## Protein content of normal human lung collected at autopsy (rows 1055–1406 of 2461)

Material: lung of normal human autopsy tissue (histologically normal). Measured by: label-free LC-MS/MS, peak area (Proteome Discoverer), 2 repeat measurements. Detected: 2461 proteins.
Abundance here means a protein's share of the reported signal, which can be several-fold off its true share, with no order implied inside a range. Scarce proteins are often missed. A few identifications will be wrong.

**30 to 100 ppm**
gene	protein_name
ABCA8	ABC-type organic anion transporter ABCA8
ACSL3	Fatty acid CoA ligase Acsl3
ADAR	Double-stranded RNA-specific adenosine deaminase
ADH5	Alcohol dehydrogenase class-3
ADIPOQ	Adiponectin
AEBP1	Adipocyte enhancer-binding protein 1
AFDN	Afadin
AGT	Angiotensinogen
AHSP	Alpha-hemoglobin-stabilizing protein
AIP	AH receptor-interacting protein
AK2	Adenylate kinase 2, mitochondrial
ALDH16A1	Aldehyde dehydrogenase family 16 member A1
ALDH9A1	4-trimethylaminobutyraldehyde dehydrogenase
ANKFY1	Rabankyrin-5
ANP32E	Acidic leucine-rich nuclear phosphoprotein 32 family member E
AP2M1	AP-2 complex subunit mu
APOA2	Apolipoprotein A-II
APOL3	Apolipoprotein L3
ARF5	ADP-ribosylation factor 5
ARHGEF1	Rho guanine nucleotide exchange factor 1
ARL1	ADP-ribosylation factor-like protein 1
ARL6IP1	ADP-ribosylation factor-like protein 6-interacting protein 1
ARPC3	Actin-related protein 2/3 complex subunit 3
ATP2B4	Plasma membrane calcium-transporting ATPase 4
ATP5F1E	ATP synthase F(1) complex subunit epsilon, mitochondrial
ATP5MF	ATP synthase F(0) complex subunit f, mitochondrial
ATP5MG	ATP synthase F(0) complex subunit g, mitochondrial
ATP5MK	ATP synthase F(0) complex subunit k, mitochondrial
ATP5PB	ATP synthase peripheral stalk subunit b, mitochondrial
ATP6V1B2	V-type proton ATPase subunit B, brain isoform
BSG	Basigin
BTN3A3	Butyrophilin subfamily 3 member A3
C1QA	Complement C1q subcomponent subunit A
C1QB	Complement C1q subcomponent subunit B
C1QBP	Complement component 1 Q subcomponent-binding protein, mitochondrial
C1R	Complement C1r subcomponent
CALML3	Calmodulin-like protein 3
CAND1	Cullin-associated NEDD8-dissociated protein 1
CAP2	Adenylyl cyclase-associated protein 2
CCAR2	Cell cycle and apoptosis regulator protein 2
CCDC86	Coiled-coil domain-containing protein 86
CCN5	CCN family member 5
CCT5	T-complex protein 1 subunit epsilon
CCT7	T-complex protein 1 subunit eta
CD163	Scavenger receptor cysteine-rich type 1 protein M130
CD74	HLA class II histocompatibility antigen gamma chain
CDH5	Cadherin-5
CDK1	Cyclin-dependent kinase 1
CDK14	Cyclin-dependent kinase 14
CDK15	Cyclin-dependent kinase 15
CDK17	Cyclin-dependent kinase 17
CDK18	Cyclin-dependent kinase 18
CDK4	Cyclin-dependent kinase 4
CDK6	Cyclin-dependent kinase 6
CDK9	Cyclin-dependent kinase 9
CEACAM8	Cell adhesion molecule CEACAM8
CFB	Complement factor B
CHCHD3	MICOS complex subunit MIC19
CHID1	Chitinase domain-containing protein 1
CHP1	Calcineurin B homologous protein 1
CLIC2	Chloride intracellular channel protein 2
CLTA	Clathrin light chain A
CMA1	Chymase
CNPY2	Protein canopy homolog 2
COMMD3	COMM domain-containing protein 3
COMT	Catechol O-methyltransferase
COPA	Coatomer subunit alpha
COPE	Coatomer subunit epsilon
COPS3	COP9 signalosome complex subunit 3
COPS6	COP9 signalosome complex subunit 6
COX7C	Cytochrome c oxidase subunit 7C, mitochondrial
CPNE1	Copine-1
CPXM2	Inactive carboxypeptidase-like protein X2
CSE1L	Exportin-2
CSNK2A1	Casein kinase II subunit alpha
CTSH	Pro-cathepsin H
CYCS	Cytochrome c
CYFIP2	Cytoplasmic FMR1-interacting protein 2
DAG1	Dystroglycan 1
DCPS	m7GpppX diphosphatase
DCTN3	Dynactin subunit 3
DDAH2	Putative hydrolase DDAH2
DDT	D-dopachrome decarboxylase
DDX4	Probable ATP-dependent RNA helicase DDX4
DDX6	Probable ATP-dependent RNA helicase DDX6
DERA	Deoxyribose-phosphate aldolase
DGKA	Diacylglycerol kinase alpha
DKC1	H/ACA ribonucleoprotein complex subunit DKC1
DMTN	Dematin
DNAJA1	DnaJ homolog subfamily A member 1
DNAJC11	DnaJ homolog subfamily C member 11
DNAJC13	DnaJ homolog subfamily C member 13
DNM3	Dynamin-3
DPT	Dermatopontin
DSC2	Desmocollin-2
DSTN	Destrin
DYNC1I2	Cytoplasmic dynein 1 intermediate chain 2
DYNC1LI1	Cytoplasmic dynein 1 light intermediate chain 1
DYNC1LI2	Cytoplasmic dynein 1 light intermediate chain 2
DYNLT3	Dynein light chain Tctex-type 3
ECM1	Extracellular matrix protein 1
EFTUD2	116 kDa U5 small nuclear ribonucleoprotein component
EGFR	Epidermal growth factor receptor
EIF2S1	Eukaryotic translation initiation factor 2 subunit 1
EIF3A	Eukaryotic translation initiation factor 3 subunit A
EIF3C	Eukaryotic translation initiation factor 3 subunit C
EIF3K	Eukaryotic translation initiation factor 3 subunit K
EIF3L	Eukaryotic translation initiation factor 3 subunit L
EIF5	Eukaryotic translation initiation factor 5
ELN	Elastin
ELOB	Elongin-B
EML1	Echinoderm microtubule-associated protein-like 1
EML2	Echinoderm microtubule-associated protein-like 2
ERAP1	Endoplasmic reticulum aminopeptidase 1
ESD	S-formylglutathione hydrolase
ESRP1	Epithelial splicing regulatory protein 1
ESRP2	Epithelial splicing regulatory protein 2
ETFB	Electron transfer flavoprotein subunit beta
FARSA	Phenylalanine--tRNA ligase alpha subunit
FASN	Fatty acid synthase
FGFR3	Fibroblast growth factor receptor 3
FGFR4	Fibroblast growth factor receptor 4
FGR	Tyrosine-protein kinase Fgr
FIS1	Mitochondrial fission 1 protein
FMNL3	Formin-like protein 3
FUBP1	Far upstream element-binding protein 1
G6PD	Glucose-6-phosphate 1-dehydrogenase
GART	Trifunctional purine biosynthetic protein adenosine-3
GBE1	1,4-alpha-glucan-branching enzyme
GIT1	ARF GTPase-activating protein GIT1
GIT2	ARF GTPase-activating protein GIT2
GPD1L	Glycerol-3-phosphate dehydrogenase 1-like protein
GPX4	Phospholipid hydroperoxide glutathione peroxidase GPX4
GRHPR	Glyoxylate reductase/hydroxypyruvate reductase
GRIPAP1	GRIP1-associated protein 1
GSPT1	Eukaryotic peptide chain release factor GTP-binding subunit ERF3A
GUCY1B1	Guanylate cyclase soluble subunit beta-1
HACD3	Very-long-chain (3R)-3-hydroxyacyl-CoA dehydratase 3
HBQ1	Hemoglobin subunit theta-1
HCK	Tyrosine-protein kinase HCK
HDAC2	Histone deacetylase 2
HDHD2	Haloacid dehalogenase-like hydrolase domain-containing protein 2
HEBP2	Heme-binding protein 2
HINT1	Adenosine 5'-monophosphoramidase HINT1
HKDC1	Hexokinase HKDC1
HMGCL	Hydroxymethylglutaryl-CoA lyase, mitochondrial
HNRNPL	Heterogeneous nuclear ribonucleoprotein L
HSPA12A	Heat shock 70 kDa protein 12A
HSPA4	Heat shock 70 kDa protein 4
HVCN1	Voltage-gated hydrogen channel 1
HYOU1	Hypoxia up-regulated protein 1
IGHV1-18	Immunoglobulin heavy variable 1-18
IGHV1-2	Immunoglobulin heavy variable 1-2
IGKV3-15	Immunoglobulin kappa variable 3-15
IGLV3-21	Immunoglobulin lambda variable 3-21
IST1	IST1 homolog
ITGA2	Integrin alpha-2
ITGA6	Integrin alpha-6
ITGB3	Integrin beta-3
ITIH1	Inter-alpha-trypsin inhibitor heavy chain H1
KARS1	Lysine--tRNA ligase
KCNAB2	Voltage-gated potassium channel subunit beta-2
KDSR	3-ketodihydrosphingosine reductase
KLKB1	Plasma kallikrein
KNG1	Kininogen-1
KTN1	Kinectin
LEMD2	LEM domain-containing protein 2
LIMCH1	LIM and calponin homology domains-containing protein 1
LMAN2	Vesicular integral-membrane protein VIP36
LRBA	Lipopolysaccharide-responsive and beige-like anchor protein
LRPPRC	Leucine-rich PPR motif-containing protein, mitochondrial
LRRC59	Leucine-rich repeat-containing protein 59
LTA4H	Leukotriene A-4 hydrolase
LTBP4	Latent-transforming growth factor beta-binding protein 4
LYN	Tyrosine-protein kinase Lyn
MAPK1	Mitogen-activated protein kinase 1
MAPK3	Mitogen-activated protein kinase 3
MMRN1	Multimerin-1
MPRIP	Myosin phosphatase Rho-interacting protein
MRC1	Macrophage mannose receptor 1
MTCH2	Mitochondrial carrier homolog 2
MYO1F	Unconventional myosin-If
MYO6	Unconventional myosin-VI
MYPN	Myopalladin
MZB1	Marginal zone B- and B1-cell-specific protein
NACA	Nascent polypeptide-associated complex subunit alpha, muscle-specific form
NAMPT	Nicotinamide phosphoribosyltransferase
NARS1	Asparagine--tRNA ligase, cytoplasmic
NCEH1	Neutral cholesterol ester hydrolase 1
NCKAP1	Nck-associated protein 1
NDUFA8	NADH dehydrogenase [ubiquinone] 1 alpha subcomplex subunit 8
NDUFS2	NADH dehydrogenase [ubiquinone] iron-sulfur protein 2, mitochondrial
NECAP1	Adaptin ear-binding coat-associated protein 1
NECTIN2	Nectin-2
NEDD8	Ubiquitin-like protein NEDD8
NIBAN1	Protein Niban 1
NIBAN2	Protein Niban 2
NID2	Nidogen-2
NIPSNAP2	Protein NipSnap homolog 2
NME3	Nucleoside diphosphate kinase 3
NOMO1	BOS complex subunit NOMO1
NONO	Non-POU domain-containing octamer-binding protein
NPEPPS	Puromycin-sensitive aminopeptidase
NPNT	Nephronectin
NRP1	Neuropilin-1
NSF	Vesicle-fusing ATPase
NUBP2	Cytosolic Fe-S cluster assembly factor NUBP2
NUCB1	Nucleobindin-1
NUP155	Nuclear pore complex protein Nup155
OSBP	Oxysterol-binding protein 1
PACSIN2	Protein kinase C and casein kinase substrate in neurons protein 2
PAFAH1B1	Platelet-activating factor acetylhydrolase IB subunit beta
PALM2AKAP2	PALM2-AKAP2 fusion protein
PAPSS2	Bifunctional 3'-phosphoadenosine 5'-phosphosulfate synthase 2
PARP1	Poly [ADP-ribose] polymerase 1
PARP9	Protein mono-ADP-ribosyltransferase PARP9
PARVA	Alpha-parvin
PCNT	Pericentrin
PCYOX1	Prenylcysteine oxidase 1
PDHA1	Pyruvate dehydrogenase E1 component subunit alpha, somatic form, mitochondrial
PEA15	Astrocytic phosphoprotein PEA-15
PF4	Platelet factor 4
PGD	6-phosphogluconate dehydrogenase, decarboxylating
PGM2	Phosphopentomutase
PGRMC2	Membrane-associated progesterone receptor component 2
PLEKHO2	Pleckstrin homology domain-containing family O member 2
PLPBP	Pyridoxal phosphate homeostasis protein
PLRG1	Pleiotropic regulator 1
PLXND1	Plexin-D1
PNP	Purine nucleoside phosphorylase
PON2	Serum paraoxonase/arylesterase 2
PPA2	Inorganic pyrophosphatase 2, mitochondrial
PPBP	Platelet basic protein
PPL	Periplakin
PPP1R14A	Protein phosphatase 1 regulatory subunit 14A
PPP2R1B	Serine/threonine-protein phosphatase 2A 65 kDa regulatory subunit A beta isoform
PREP	Prolyl endopeptidase
PRKACB	cAMP-dependent protein kinase catalytic subunit beta
PRKAR1A	cAMP-dependent protein kinase type I-alpha regulatory subunit
PRPF19	Pre-mRNA-processing factor 19
PRPSAP2	Phosphoribosyl pyrophosphate synthase-associated protein 2
PRSS3	Trypsin-3
PSMB4	Proteasome subunit beta type-4
PSMB6	Proteasome subunit beta type-6
PSMB9	Proteasome subunit beta type-9
PSMC2	26S proteasome regulatory subunit 7
PSMC3	26S proteasome regulatory subunit 6A
PSMD1	26S proteasome non-ATPase regulatory subunit 1
PSMD11	26S proteasome non-ATPase regulatory subunit 11
PSMD13	26S proteasome non-ATPase regulatory subunit 13
PSMD2	26S proteasome non-ATPase regulatory subunit 2
PSMD8	26S proteasome non-ATPase regulatory subunit 8
PTMS	Parathymosin
PXN	Paxillin
RAB18	Ras-related protein Rab-18
RAB21	Ras-related protein Rab-21
RAB7A	Ras-related protein Rab-7a
RAI14	Ankycorbin
RALB	Ras-related protein Ral-B
RARS1	Arginine--tRNA ligase, cytoplasmic
RDH11	Retinol dehydrogenase 11
RECQL	ATP-dependent DNA helicase Q1
RELA	Transcription factor p65
RFTN1	Raftlin
RHD	Blood group Rh(D) polypeptide
RHOB	Rho-related GTP-binding protein RhoB
ROCK1	Rho-associated protein kinase 1
RPL18A	Large ribosomal subunit protein eL20
RPL21	Large ribosomal subunit protein eL21
RPL22	Large ribosomal subunit protein eL22
RPL23	Large ribosomal subunit protein uL14
RPL23A	Large ribosomal subunit protein uL23
RPL8	Large ribosomal subunit protein uL2
RPS10	Small ribosomal subunit protein eS10
RPS11	Small ribosomal subunit protein uS17
RPS20	Small ribosomal subunit protein uS10
RPS21	Small ribosomal subunit protein eS21
RPS25	Small ribosomal subunit protein eS25
RPS4X	Small ribosomal subunit protein eS4, X isoform
RPS7	Small ribosomal subunit protein eS7
RUVBL2	RuvB-like 2
SACM1L	Phosphatidylinositol-3-phosphatase SAC1
SCOC	Short coiled-coil protein
SEC31A	Protein transport protein Sec31A
SERPINA3	Alpha-1-antichymotrypsin
SERPINB8	Serpin B8
SERPINB9	Serpin B9
SERPINC1	Antithrombin-III
SF3B1	Splicing factor 3B subunit 1
SFXN3	Sideroflexin-3
SGCD	Delta-sarcoglycan
SH3BGRL2	SH3 domain-binding glutamic acid-rich-like protein 2
SH3GLB1	Endophilin-B1
SLC25A12	Electrogenic aspartate/glutamate antiporter SLC25A12, mitochondrial
SLC25A13	Electrogenic aspartate/glutamate antiporter SLC25A13, mitochondrial
SLC3A2	Amino acid transporter heavy chain SLC3A2
SLC44A1	Choline transporter-like protein 1
SLFN5	Schlafen family member 5
SMARCC1	SWI/SNF complex subunit SMARCC1
SMARCC2	SWI/SNF complex subunit SMARCC2
SMC3	Structural maintenance of chromosomes protein 3
SNRNP200	U5 small nuclear ribonucleoprotein 200 kDa helicase
SNRPA	U1 small nuclear ribonucleoprotein A
SNRPB2	U2 small nuclear ribonucleoprotein B''
SNX2	Sorting nexin-2
SORBS2	Sorbin and SH3 domain-containing protein 2
SORBS3	Vinexin
SPARCL1	SPARC-like protein 1
SRSF9	Serine/arginine-rich splicing factor 9
STAB1	Stabilin-1
STAT3	Signal transducer and activator of transcription 3
STK4	Serine/threonine-protein kinase 4
SUN1	SUN domain-containing protein 1
SYNE1	Nesprin-1
SYNM	Synemin
SYNPO2	Synaptopodin-2
TFG	Protein TFG
TFRC	Transferrin receptor protein 1
TGM4	Protein-glutamine gamma-glutamyltransferase 4
TJP1	Tight junction protein 1
TJP2	Tight junction protein 2
TKFC	Triokinase/FMN cyclase
TMED10	Transmembrane emp24 domain-containing protein 10
TMEM33	Transmembrane protein 33
TMX3	Protein disulfide-isomerase TMX3
TNPO1	Transportin-1
TNPO2	Transportin-2
TNS2	Tensin-2
TNS3	Tensin-3
TOM1	Target of Myb1 membrane trafficking protein
TOR1AIP1	Torsin-1A-interacting protein 1
TPR	Nucleoprotein TPR
TRIM25	E3 ubiquitin/ISG15 ligase TRIM25
TSNAX	Translin-associated protein X
TSPAN14	Tetraspanin-14
TTLL12	Tubulin--tyrosine ligase-like protein 12
UACA	Uveal autoantigen with coiled-coil domains and ankyrin repeats
UBA2	SUMO-activating enzyme subunit 2
UBA3	NEDD8-activating enzyme E1 catalytic subunit
UBAP2L	Ubiquitin-associated protein 2-like
UPF1	Regulator of nonsense transcripts 1
USP5	Ubiquitin carboxyl-terminal hydrolase 5
VAPA	Vesicle-associated membrane protein-associated protein A
VARS1	Valine--tRNA ligase
VKORC1L1	Vitamin K epoxide reductase complex subunit 1-like protein 1
VPS29	Vacuolar protein sorting-associated protein 29
VPS39	Vam6/Vps39-like protein
VPS51	Vacuolar protein sorting-associated protein 51 homolog
VWA5A	von Willebrand factor A domain-containing protein 5A
WDR37	WD repeat-containing protein 37
XPO1	Exportin-1
YES1	Tyrosine-protein kinase Yes